Title: FANCJ-like helicase, putative (PF3D7_1408400) in Plasmodium falciparum

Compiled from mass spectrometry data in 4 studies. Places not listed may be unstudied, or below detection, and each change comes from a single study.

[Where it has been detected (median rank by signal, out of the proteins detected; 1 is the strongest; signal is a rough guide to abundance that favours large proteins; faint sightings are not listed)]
• stage V gametocytes | no. 1200 of 2300 (1 study)
• cultured cells | no. 1800 of 3800 (2 studies, 1700 to 2000)
• gametocytes | no. 2000 of 4300 (1 study)
• asexual blood stage (Plasmodium falciparum with Homo sapiens) | no. 3000 of 5900 (1 study)

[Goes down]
• DPL deletion vs wild type, day 6 [Plasmodium falciparum IGP2 gametocytes in cultured human red blood cells]: 2.1-fold (n=4)
• DPL deletion vs wild type, day 9 [Plasmodium falciparum IGP2 gametocytes in cultured human red blood cells]: 4-fold (n=4)
• DPL deletion vs wild type, day 12 [Plasmodium falciparum IGP2 gametocytes in cultured human red blood cells]: 4.1-fold (n=4)